## Proteins co-immunoprecipitating with NDP52 (CALCOCO2) in irradiated human Group 3 medulloblastoma cells

NDP52 (CALCOCO2) is a selective autophagy receptor that also has a nuclear pool. In Group 3 medulloblastoma that nuclear pool is proposed to support repair of radiation-induced DNA double-strand breaks through POLθ-dependent alternative end joining, contributing to radiotherapy resistance. Endogenous NDP52 was immunoprecipitated from Group 3 medulloblastoma cells after irradiation and compared with a control immunoprecipitation from irradiated cells.

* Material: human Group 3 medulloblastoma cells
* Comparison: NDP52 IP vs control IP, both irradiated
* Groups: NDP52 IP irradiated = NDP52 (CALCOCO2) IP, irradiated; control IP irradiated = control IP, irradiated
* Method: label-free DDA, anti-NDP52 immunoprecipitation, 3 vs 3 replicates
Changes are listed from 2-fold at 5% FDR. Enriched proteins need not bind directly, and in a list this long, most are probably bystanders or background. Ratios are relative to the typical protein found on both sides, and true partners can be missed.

Of 1443 proteins tested, 252 were enriched.

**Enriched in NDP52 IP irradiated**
* KIDINS220, Kinase D-interacting substrate of 220 kDa: 76×, 3/3 agree, q=2e-05
* CALCOCO2, Calcium-binding and coiled-coil domain-containing protein 2: 33×, 3/3 agree, q=0.0004
* SPAG9, C-Jun-amino-terminal kinase-interacting protein 4: 28×, 3/3 agree, q=2e-05
* ACBD5, Acyl-CoA-binding domain-containing protein 5: 21×, 3/3 agree, q=0.0002
* XPR1, Solute carrier family 53 member 1: 15×, 3/3 agree, q=0.0005
* PDCD11, Protein RRP5 homolog: 10×, 3/3 agree, q=0.0003
* LIMA1, LIM domain and actin-binding protein 1: 9.2×, 3/3 agree, q=0.0007
* ALDH18A1, Delta-1-pyrroline-5-carboxylate synthase: 8.5×, 3/3 agree, q=2e-05
* GOLIM4, Golgi integral membrane protein 4: 7.8×, 3/3 agree, q=0.0004
* NUCB1, Nucleobindin-1: 7.6×, 2/2 agree, q=0.005
* PEX11B, Peroxisomal membrane protein 11B: 6.9×, 3/3 agree, q=0.0002
* RANBP2, E3 SUMO-protein ligase RanBP2: 6.8×, 3/3 agree, q=0.0004
* ATXN2, Ataxin-2: 5.7×, 3/3 agree, q=0.0002
* MTX2, Metaxin-2: 5.4×, 3/3 agree, q=0.0003
* CHTOP, Chromatin target of PRMT1 protein: 5.2×, 3/3 agree, q=0.0002
* KIF2C, Kinesin-like protein KIF2C: 5.2×, 3/3 agree, q=0.0003
* NOL6, Nucleolar protein 6: 5.2×, 3/3 agree, q=0.0002
* STXBP4, Syntaxin-binding protein 4: 5.1×, 3/3 agree, q=0.0002
* CHCHD3, MICOS complex subunit MIC19: 5×, 3/3 agree, q=0.0005
* BMS1, Ribosome biogenesis protein BMS1 homolog: 4.8×, 3/3 agree, q=0.0004
* IMMT, MICOS complex subunit MIC60: 4.6×, 3/3 agree, q=0.0002
* RPL18, Large ribosomal subunit protein eL18: 4.4×, 3/3 agree, q=0.0006
* RPL6, Large ribosomal subunit protein eL6: 4.3×, 3/3 agree, q=0.0002
* RADX, RPA-related protein RADX: 4.2×, 3/3 agree, q=0.0005
* WDR43, WD repeat-containing protein 43: 4.1×, 3/3 agree, q=0.0002
* EBNA1BP2, Probable rRNA-processing protein EBP2: 3.9×, 3/3 agree, q=0.0004
* ABCD3, ATP-binding cassette sub-family D member 3: 3.9×, 3/3 agree, q=0.0002
* UQCRB, Cytochrome b-c1 complex subunit 7: 3.8×, 2/2 agree, q=0.009
* MTCH2, Mitochondrial carrier homolog 2: 3.6×, 3/3 agree, q=0.0004
* PTMA, Prothymosin alpha: 3.6×, 2/2 agree, q=0.02
* THOC2, THO complex subunit 2: 3.6×, 3/3 agree, q=0.0005
* RPF2, Ribosome production factor 2 homolog: 3.6×, 3/3 agree, q=0.0005
* BRIX1, Ribosome biogenesis protein BRX1 homolog: 3.5×, 3/3 agree, q=0.0002
* ATXN2L, Ataxin-2-like protein: 3.5×, 3/3 agree, q=0.0002
* POLDIP3, Polymerase delta-interacting protein 3: 3.5×, 3/3 agree, q=0.0009
* NDUFA13, NADH dehydrogenase [ubiquinone] 1 alpha subcomplex subunit 13: 3.5×, 3/3 agree, q=0.002
* H1-0, Histone H1.0: 3.5×, 3/3 agree, q=0.003
* HEATR1, HEAT repeat-containing protein 1: 3.5×, 3/3 agree, q=0.002
* RRP1B, Ribosomal RNA processing protein 1 homolog B: 3.4×, 3/3 agree, q=0.0006
* VDAC3, Non-selective voltage-gated ion channel VDAC3: 3.4×, 3/3 agree, q=0.0003
* RPL36AL, Ribosomal protein eL42-like: 3.4×, 3/3 agree, q=0.003
* AFG3L2, Mitochondrial inner membrane m-AAA protease component AFG3L2: 3.4×, 3/3 agree, q=0.0002
* TOMM40, Mitochondrial import receptor subunit TOM40 homolog: 3.4×, 3/3 agree, q=0.0004
* NOP2, 28S rRNA (cytosine(4447)-C(5))-methyltransferase: 3.4×, 3/3 agree, q=0.0002
* DST, Dystonin: 3.4×, 3/3 agree, q=0.0004
* NDUFS8, NADH dehydrogenase [ubiquinone] iron-sulfur protein 8, mitochondrial: 3.4×, 3/3 agree, q=0.0009
* NAT10, RNA cytidine acetyltransferase: 3.4×, 3/3 agree, q=0.0004
* SAMM50, Sorting and assembly machinery component 50 homolog: 3.4×, 3/3 agree, q=0.0009
* MYBBP1A, Myb-binding protein 1A: 3.3×, 3/3 agree, q=0.0002
* RPL39P5/RPL39, Putative ribosomal protein eL39-like 5: 3.3×, 3/3 agree, q=0.001
* SEPTIN9, Septin-9: 3.3×, 3/3 agree, q=0.0004
* DDX54, ATP-dependent RNA helicase DDX54: 3.3×, 3/3 agree, q=0.0008
* HKDC1, Hexokinase HKDC1: 3.3×, 3/3 agree, q=0.001
* NDUFB4, NADH dehydrogenase [ubiquinone] 1 beta subcomplex subunit 4: 3.3×, 2/2 agree, q=0.004
* RPL29, Large ribosomal subunit protein eL29: 3.2×, 3/3 agree, q=0.002
* NOL11, Nucleolar protein 11: 3.1×, 3/3 agree, q=0.0006
* VAPA, Vesicle-associated membrane protein-associated protein A: 3.1×, 3/3 agree, q=0.0002
* NOC3L, Nucleolar complex protein 3 homolog: 3.1×, 3/3 agree, q=0.0004
* YME1L1, ATP-dependent zinc metalloprotease YME1L1: 3.1×, 3/3 agree, q=0.0009
* MT-ND5, NADH-ubiquinone oxidoreductase chain 5: 3.1×, 3/3 agree, q=0.0006
* PUM3, Pumilio homolog 3: 3.1×, 3/3 agree, q=0.0002
* RPL13, Large ribosomal subunit protein eL13: 3.1×, 3/3 agree, q=0.0009
* KRR1, KRR1 small subunit processome component homolog: 3.1×, 3/3 agree, q=0.0007
* SRSF7, Serine/arginine-rich splicing factor 7: 3×, 3/3 agree, q=0.0003
* NDUFA8, NADH dehydrogenase [ubiquinone] 1 alpha subcomplex subunit 8: 3×, 3/3 agree, q=0.0003
* RPL7L1, Ribosomal protein uL30-like: 3×, 3/3 agree, q=0.0002
* SEPTIN7, Septin-7: 3×, 3/3 agree, q=0.0004
* DSP, Desmoplakin: 3×, 3/3 agree, q=0.0004
* CIAPIN1, Anamorsin: 3×, 2/2 agree, q=0.004
* DDX18, ATP-dependent RNA helicase DDX18: 3×, 3/3 agree, q=0.0003
* ADAR, Double-stranded RNA-specific adenosine deaminase: 3×, 3/3 agree, q=0.0006
* MT-CO2, Cytochrome c oxidase subunit 2: 3×, 3/3 agree, q=0.0006
* TMEM11, Transmembrane protein 11, mitochondrial: 3×, 2/2 agree, q=0.006
* VAPB, Vesicle-associated membrane protein-associated protein B/C: 3×, 3/3 agree, q=0.0008
* NNT, NAD(P) transhydrogenase, mitochondrial: 3×, 3/3 agree, q=0.0004
* SEC24B, Protein transport protein Sec24B: 3×, 3/3 agree, q=0.002
* NUFIP2, FMR1-interacting protein NUFIP2: 2.9×, 3/3 agree, q=0.0002
* VDAC1, Non-selective voltage-gated ion channel VDAC1: 2.9×, 3/3 agree, q=0.0002
* RRP1, Ribosomal RNA processing protein 1 homolog A: 2.9×, 3/3 agree, q=0.002
* VDAC2, Non-selective voltage-gated ion channel VDAC2: 2.9×, 3/3 agree, q=0.0002
* NDUFA7, NADH dehydrogenase [ubiquinone] 1 alpha subcomplex subunit 7: 2.9×, 3/3 agree, q=0.001
* TUBGCP2, Gamma-tubulin complex component 2: 2.9×, 3/3 agree, q=0.0003
* CYB5R1, NADH-cytochrome b5 reductase 1: 2.9×, 3/3 agree, q=0.001
* RPL37A, Large ribosomal subunit protein eL43: 2.8×, 3/3 agree, q=0.0009
* MCU, Calcium uniporter protein, mitochondrial: 2.8×, 2/2 agree, q=0.006
* NDUFV2, NADH dehydrogenase [ubiquinone] flavoprotein 2, mitochondrial: 2.8×, 3/3 agree, q=0.001
* STX5, Syntaxin-5: 2.8×, 2/2 agree, q=0.001
* UTP4, U3 small nucleolar RNA-associated protein 4 homolog: 2.8×, 2/2 agree, q=0.007
* PPAN, Suppressor of SWI4 1 homolog: 2.8×, 3/3 agree, q=0.0009
* RPL7A, Large ribosomal subunit protein eL8: 2.8×, 3/3 agree, q=0.0005
* SSBP1, Single-stranded DNA-binding protein, mitochondrial: 2.8×, 3/3 agree, q=0.0004
* NDUFA9, NADH dehydrogenase [ubiquinone] 1 alpha subcomplex subunit 9, mitochondrial: 2.8×, 3/3 agree, q=0.0003
* DPM1, Dolichol-phosphate mannosyltransferase subunit 1: 2.8×, 2/2 agree, q=0.002
* TUBGCP3, Gamma-tubulin complex component 3: 2.7×, 3/3 agree, q=0.0005
* PNN, Pinin: 2.7×, 3/3 agree, q=0.002
* RPLP2, Large ribosomal subunit protein P2: 2.7×, 3/3 agree, q=0.003
* ATAD3A, ATPase family AAA domain-containing protein 3A: 2.7×, 3/3 agree, q=0.0004
* FAR1, Fatty acyl-CoA reductase 1: 2.7×, 2/2 agree, q=0.002
* RPL15, Large ribosomal subunit protein eL15: 2.7×, 3/3 agree, q=0.0003
* EMD, Emerin: 2.7×, 3/3 agree, q=0.0004
* UQCRQ, Cytochrome b-c1 complex subunit 8: 2.7×, 3/3 agree, q=0.0006
* RBM28, RNA-binding protein 28: 2.7×, 3/3 agree, q=0.008
* LSM12, Protein LSM12: 2.6×, 3/3 agree, q=0.001
* CNNM4, Metal transporter CNNM4: 2.6×, 3/3 agree, q=0.008
* GTPBP4, GTP-binding protein 4: 2.6×, 3/3 agree, q=0.0003
* OCIAD1, OCIA domain-containing protein 1: 2.6×, 3/3 agree, q=0.0009
* RPL35, Large ribosomal subunit protein uL29: 2.6×, 3/3 agree, q=0.003
* TFAM, Transcription factor A, mitochondrial: 2.6×, 3/3 agree, q=0.0009
* SEPTIN11, Septin-11: 2.6×, 3/3 agree, q=0.001
* PGAM5, Serine/threonine-protein phosphatase PGAM5, mitochondrial: 2.5×, 3/3 agree, q=0.0004
* NDUFS2, NADH dehydrogenase [ubiquinone] iron-sulfur protein 2, mitochondrial: 2.5×, 3/3 agree, q=0.0005
* GOLGB1, Golgin subfamily B member 1: 2.5×, 3/3 agree, q=0.009
* MT-ND4, NADH-ubiquinone oxidoreductase chain 4: 2.5×, 3/3 agree, q=0.0004
* SMC3, Structural maintenance of chromosomes protein 3: 2.5×, 3/3 agree, q=0.0005
* SERINC1, Serine incorporator 1: 2.5×, 2/2 agree, q=0.001
* SRRM1, Serine/arginine repetitive matrix protein 1: 2.5×, 3/3 agree, q=0.005
* PHB2, Prohibitin-2: 2.5×, 3/3 agree, q=0.0005
* CNOT2, CCR4-NOT transcription complex subunit 2: 2.5×, 2/2 agree, q=0.01
* PTRH2, Peptidyl-tRNA hydrolase 2, mitochondrial: 2.5×, 3/3 agree, q=0.001
* RPL36A, Large ribosomal subunit protein eL42: 2.5×, 3/3 agree, q=0.0005
* YARS2, Tyrosine--tRNA ligase, mitochondrial: 2.5×, 3/3 agree, q=0.0005
* RSL1D1, Ribosomal L1 domain-containing protein 1: 2.5×, 3/3 agree, q=0.0004
* DYNLL1/DYNLL2, Dynein light chain 1, cytoplasmic: 2.5×, 2/2 agree, q=0.005
* RPL3, Large ribosomal subunit protein uL3: 2.5×, 3/3 agree, q=0.0003
* OCIAD2, OCIA domain-containing protein 2: 2.5×, 3/3 agree, q=0.0005
* CLINT1, Clathrin interactor 1: 2.5×, 3/3 agree, q=0.0005
* TBL3, Transducin beta-like protein 3: 2.5×, 3/3 agree, q=0.0007
* WDR36, WD repeat-containing protein 36: 2.5×, 3/3 agree, q=0.0004
* FTSJ3, pre-rRNA 2'-O-ribose RNA methyltransferase FTSJ3: 2.4×, 3/3 agree, q=0.0009
* DDX24, ATP-dependent RNA helicase DDX24: 2.4×, 3/3 agree, q=0.001
* COX4I1, Cytochrome c oxidase subunit 4 isoform 1, mitochondrial: 2.4×, 3/3 agree, q=0.0005
* UBA52, Ubiquitin-ribosomal protein eL40 fusion protein: 2.4×, 3/3 agree, q=0.004
* SLC25A1, Tricarboxylate transport protein, mitochondrial: 2.4×, 3/3 agree, q=0.0008
* CLN6, Ceroid-lipofuscinosis neuronal protein 6: 2.4×, 2/2 agree, q=0.008
* KIF11, Kinesin-like protein KIF11: 2.4×, 3/3 agree, q=0.0004
* NUP214, Nuclear pore complex protein Nup214: 2.4×, 3/3 agree, q=0.002
* DDX21, Nucleolar RNA helicase 2: 2.4×, 3/3 agree, q=0.0004
* RPL21, Large ribosomal subunit protein eL21: 2.4×, 3/3 agree, q=0.0009
* TOP2A, DNA topoisomerase 2-alpha: 2.4×, 3/3 agree, q=0.002
* GALNT2, Polypeptide N-acetylgalactosaminyltransferase 2: 2.4×, 3/3 agree, q=0.002
* DNAJC11, DnaJ homolog subfamily C member 11: 2.4×, 3/3 agree, q=0.009
* EBP, 3-beta-hydroxysteroid-Delta(8),Delta(7)-isomerase: 2.4×, 3/3 agree, q=0.0005
* NDUFS7, NADH dehydrogenase [ubiquinone] iron-sulfur protein 7, mitochondrial: 2.4×, 3/3 agree, q=0.002
* SAP18, Histone deacetylase complex subunit SAP18: 2.4×, 3/3 agree, q=0.004
* WDR3, WD repeat-containing protein 3: 2.4×, 3/3 agree, q=0.0005
* TOMM20, Mitochondrial import receptor subunit TOM20 homolog: 2.4×, 3/3 agree, q=0.001
* RPL34, Large ribosomal subunit protein eL34: 2.4×, 3/3 agree, q=0.0004
* XRCC1, DNA repair protein XRCC1: 2.3×, 3/3 agree, q=0.0004
* SMC4, Structural maintenance of chromosomes protein 4: 2.3×, 3/3 agree, q=0.001
* DDX3X, ATP-dependent RNA helicase DDX3X: 2.3×, 3/3 agree, q=0.0003
* FAM120A, Constitutive coactivator of PPAR-gamma-like protein 1: 2.3×, 2/2 agree, q=0.005
* EDC4, Enhancer of mRNA-decapping protein 4: 2.3×, 3/3 agree, q=0.0005
* OXA1L, Mitochondrial inner membrane protein OXA1L: 2.3×, 3/3 agree, q=0.0006
* NDUFS3, NADH dehydrogenase [ubiquinone] iron-sulfur protein 3, mitochondrial: 2.3×, 3/3 agree, q=0.0004
* UQCRC2, Cytochrome b-c1 complex subunit 2, mitochondrial: 2.3×, 3/3 agree, q=0.0004
* RPLP1, Large ribosomal subunit protein P1: 2.3×, 2/2 agree, q=0.001
* RPL32, Large ribosomal subunit protein eL32: 2.3×, 3/3 agree, q=0.001
* RPS27L, Ribosomal protein eS27-like: 2.3×, 3/3 agree, q=0.001
* FLOT1, Flotillin-1: 2.3×, 3/3 agree, q=0.001
* HNRNPM, Heterogeneous nuclear ribonucleoprotein M: 2.3×, 3/3 agree, q=0.0004
* SEPHS1, Selenide, water dikinase 1: 2.3×, 3/3 agree, q=0.0009
* GHITM, Growth hormone-inducible transmembrane protein: 2.3×, 3/3 agree, q=0.0008
* NDUFS5, NADH dehydrogenase [ubiquinone] iron-sulfur protein 5: 2.2×, 3/3 agree, q=0.002
* PHB1, Prohibitin 1: 2.2×, 3/3 agree, q=0.0003
* DMAC1, Distal membrane-arm assembly complex protein 1: 2.2×, 3/3 agree, q=0.006
* NDUFV1, NADH dehydrogenase [ubiquinone] flavoprotein 1, mitochondrial: 2.2×, 3/3 agree, q=0.0004
* RPL4, Large ribosomal subunit protein uL4: 2.2×, 3/3 agree, q=0.002
* SMC2, Structural maintenance of chromosomes protein 2: 2.2×, 3/3 agree, q=0.002
* NOL7, U3 small nucleolar RNA-associated protein NOL7: 2.2×, 3/3 agree, q=0.002
* EDC3, Enhancer of mRNA-decapping protein 3: 2.2×, 3/3 agree, q=0.0007
* MGST1, Microsomal glutathione S-transferase 1: 2.2×, 3/3 agree, q=0.0007
* JAGN1, Protein jagunal homolog 1: 2.2×, 3/3 agree, q=0.003
* NDUFB10, NADH dehydrogenase [ubiquinone] 1 beta subcomplex subunit 10: 2.2×, 3/3 agree, q=0.009
* BCLAF1, Bcl-2-associated transcription factor 1: 2.2×, 3/3 agree, q=0.004
* SPCS2, Signal peptidase complex subunit 2: 2.2×, 3/3 agree, q=0.0004
* PAM16, Mitochondrial import inner membrane translocase subunit TIM16: 2.2×, 3/3 agree, q=0.02
* CNOT1, CCR4-NOT transcription complex subunit 1: 2.2×, 3/3 agree, q=0.0007
* RAB3GAP1, Rab3 GTPase-activating protein catalytic subunit: 2.2×, 3/3 agree, q=0.003
* OPA1, Dynamin-like GTPase OPA1, mitochondrial: 2.2×, 3/3 agree, q=0.002
* FBL, rRNA 2'-O-methyltransferase fibrillarin: 2.2×, 3/3 agree, q=0.0004
* SEPTIN2, Septin-2: 2.2×, 3/3 agree, q=0.001
* SEC61A1, Protein transport protein Sec61 subunit alpha isoform 1: 2.2×, 3/3 agree, q=0.001
* PRPF40A, Pre-mRNA-processing factor 40 homolog A: 2.2×, 3/3 agree, q=0.0007
* PRRC2A, Protein PRRC2A: 2.2×, 3/3 agree, q=0.001
* SLC29A1, Equilibrative nucleoside transporter 1: 2.1×, 3/3 agree, q=0.006
* ABCF2, ATP-binding cassette sub-family F member 2: 2.1×, 3/3 agree, q=0.001
* DECR1, 2,4-dienoyl-CoA reductase [(3E)-enoyl-CoA-producing], mitochondrial: 2.1×, 3/3 agree, q=0.0008
* ATP5F1D, ATP synthase F(1) complex subunit delta, mitochondrial: 2.1×, 3/3 agree, q=0.001
* ZC3H14, Zinc finger CCCH domain-containing protein 14: 2.1×, 3/3 agree, q=0.01
* LYAR, Cell growth-regulating nucleolar protein: 2.1×, 3/3 agree, q=0.009
* NDUFB7, NADH dehydrogenase [ubiquinone] 1 beta subcomplex subunit 7: 2.1×, 3/3 agree, q=0.0008
* DCAF13, DDB1- and CUL4-associated factor 13: 2.1×, 3/3 agree, q=0.001
* UQCR10, Cytochrome b-c1 complex subunit 9: 2.1×, 3/3 agree, q=0.002
* STAU2, Double-stranded RNA-binding protein Staufen homolog 2: 2.1×, 3/3 agree, q=0.0009
* RFC1, Replication factor C subunit 1: 2.1×, 3/3 agree, q=0.0008
* TRA2B, Transformer-2 protein homolog beta: 2.1×, 3/3 agree, q=0.0007
* RRP15, RRP15-like protein: 2.1×, 3/3 agree, q=0.002
* PRPH, Peripherin: 2.1×, 3/3 agree, q=0.0009
* RPL7, Large ribosomal subunit protein uL30: 2.1×, 3/3 agree, q=0.001
* RRS1, Ribosome biogenesis regulatory protein homolog: 2.1×, 3/3 agree, q=0.003
* MAGT1, Dolichyl-diphosphooligosaccharide--protein glycosyltransferase subunit MAGT1: 2.1×, 3/3 agree, q=0.001
* NIP7, 60S ribosome subunit biogenesis protein NIP7 homolog: 2.1×, 3/3 agree, q=0.002
* H4C1, Histone H4: 2.1×, 3/3 agree, q=0.003
* MYO6, Unconventional myosin-VI: 2.1×, 3/3 agree, q=0.0005
* UQCRC1, Cytochrome b-c1 complex subunit 1, mitochondrial: 2.1×, 3/3 agree, q=0.001
* RPN2, Dolichyl-diphosphooligosaccharide--protein glycosyltransferase subunit 2: 2.1×, 3/3 agree, q=0.0006
* EIF4A3, Eukaryotic initiation factor 4A-III: 2.1×, 3/3 agree, q=0.0004
* RPL23A, Large ribosomal subunit protein uL23: 2.1×, 3/3 agree, q=0.001
* NIPSNAP1, Protein NipSnap homolog 1: 2×, 3/3 agree, q=0.0006
* LUC7L2, Putative RNA-binding protein Luc7-like 2: 2×, 3/3 agree, q=0.001
* RPL27, Large ribosomal subunit protein eL27: 2×, 3/3 agree, q=0.001
* VRK1, Serine/threonine-protein kinase VRK1: 2×, 3/3 agree, q=0.0009
* RAB3GAP2, Rab3 GTPase-activating protein non-catalytic subunit: 2×, 3/3 agree, q=0.0008
* LARS2, Leucine--tRNA ligase, mitochondrial: 2×, 3/3 agree, q=0.0009
* H3C15/H3C1/H3-4/…, Histone H3.2: 2×, 3/3 agree, q=0.007
* TUBG1/TUBG2, Tubulin gamma-1 chain: 2×, 3/3 agree, q=0.003
* NDUFA12, NADH dehydrogenase [ubiquinone] 1 alpha subcomplex subunit 12: 2×, 3/3 agree, q=0.01
* TECR, Very-long-chain enoyl-CoA reductase: 2×, 3/3 agree, q=0.001
* RPL10A, Large ribosomal subunit protein uL1: 2×, 3/3 agree, q=0.0007
* RPS27, Small ribosomal subunit protein eS27: 2×, 3/3 agree, q=0.01
* RPL8, Large ribosomal subunit protein uL2: 2×, 3/3 agree, q=0.003
* H1-2, Histone H1.2: 2×, 3/3 agree, q=0.003
* SOAT1, Sterol O-acyltransferase 1: 2×, 3/3 agree, q=0.004
* SPATS2L, SPATS2-like protein: 2×, 3/3 agree, q=0.002
* PRKRA, Interferon-inducible double-stranded RNA-dependent protein kinase activator A: 2×, 3/3 agree, q=0.001

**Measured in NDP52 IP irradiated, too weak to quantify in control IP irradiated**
* PCM1, Pericentriolar material 1 protein: 3/3 replicates
* PHKB, Phosphorylase b kinase regulatory subunit beta: 3/3 replicates
* EIF2AK3, Eukaryotic translation initiation factor 2-alpha kinase 3: 3/3 replicates
* KIF4A/KIF4B, Chromosome-associated kinesin KIF4A: 3/3 replicates
* FAM83D, Protein FAM83D: 3/3 replicates
* EIF2AK4, eIF-2-alpha kinase GCN2: 3/3 replicates
* NDUFB6, NADH dehydrogenase [ubiquinone] 1 beta subcomplex subunit 6: 3/3 replicates
* FRYL, Protein furry homolog-like: 3/3 replicates
* GNL2, Nucleolar GTP-binding protein 2: 3/3 replicates
* PAK1IP1, p21-activated protein kinase-interacting protein 1: 3/3 replicates
* DDX52, Probable ATP-dependent RNA helicase DDX52: 3/3 replicates
* NDUFB3, NADH dehydrogenase [ubiquinone] 1 beta subcomplex subunit 3: 3/3 replicates
* SEPTIN8, Septin-8: 3/3 replicates
* PACC1, Proton-activated chloride channel: 3/3 replicates
* UTP15, U3 small nucleolar RNA-associated protein 15 homolog: 3/3 replicates
* MARCHF5, E3 ubiquitin-protein ligase MARCHF5: 3/3 replicates
* DNTTIP2, Deoxynucleotidyltransferase terminal-interacting protein 2: 3/3 replicates
* SLC25A17, Peroxisomal membrane protein PMP34: 3/3 replicates
* HMMR, Hyaluronan mediated motility receptor: 3/3 replicates
* THOC6, THO complex subunit 6: 3/3 replicates
* REXO4, RNA exonuclease 4: 3/3 replicates
* MYCBP2, E3 ubiquitin-protein ligase MYCBP2: 3/3 replicates
* GRAMD1B, Protein Aster-B: 3/3 replicates
* DDX50, ATP-dependent RNA helicase DDX50: 3/3 replicates
* MMTAG2, Multiple myeloma tumor-associated protein 2: 3/3 replicates
* MRM3, rRNA methyltransferase 3, mitochondrial: 3/3 replicates
* RSRC2, Arginine/serine-rich coiled-coil protein 2: 3/3 replicates

CALCOCO2 itself is among the most strongly enriched proteins, which confirms the pull-down worked. Several peroxisomal membrane proteins are enriched (ACBD5, PEX11B, ABCD3, SLC25A17), fitting NDP52's known role in selective autophagy of organelles. MYO6, a known NDP52 partner, and mitochondrial MICOS subunits (IMMT, CHCHD3) also appear, though mitochondrial and nucleolar proteins are frequent nonspecific binders.